SYPL1 (Synaptophysin like 1) in Bos taurus

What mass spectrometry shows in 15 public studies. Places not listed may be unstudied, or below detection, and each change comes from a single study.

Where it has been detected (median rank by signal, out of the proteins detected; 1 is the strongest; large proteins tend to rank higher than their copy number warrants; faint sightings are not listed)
sperm: no. 250 of 1700 (3 studies, 160 to 650)
submandibular gland: no. 480 of 3100 (1 study)
milk somatic cells: no. 340 of 1500 (1 study)
embryo: no. 380 of 1700 (1 study)
blastocyst: no. 640 of 2200 (2 studies, 550 to 720)
4-6 cell embryo: no. 570 of 1600 (1 study)
8-12 cell embryo: no. 580 of 1600 (1 study)
kidney: no. 1300 of 5200 (1 study)
arcuate nucleus: no. 2000 of 4300 (1 study)
rumen epithelium: no. 1900 of 3000 (1 study)

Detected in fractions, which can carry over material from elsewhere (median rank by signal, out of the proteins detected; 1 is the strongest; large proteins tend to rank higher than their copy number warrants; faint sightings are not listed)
lens cortex, insoluble fraction: no. 310 of 1200 (1 study)
uterine fluid, extracellular vesicles: no. 480 of 2100 (1 study)
heart, mitochondria: no. 960 of 3500 (1 study)

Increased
pregnancy month >7 vs month 1-2, in corpus luteum of German Fleckvieh dairy cows: 1.9-fold (n=8)